**CCDC198, Factor associated with metabolism and energy, Homo sapiens**

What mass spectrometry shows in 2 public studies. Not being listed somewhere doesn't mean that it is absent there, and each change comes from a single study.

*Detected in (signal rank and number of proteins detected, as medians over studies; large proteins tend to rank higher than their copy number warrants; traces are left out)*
- anus; #1700 of 2600 (1 study)
- parietal cortex; #2300 of 3700 (1 study)

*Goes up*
- iPSC 201B7 vs parental dermal fibroblasts [human induced pluripotent stem cells 201B7 vs human dermal fibroblasts HDF1388 in culture]: quantified only in iPSC (n=3)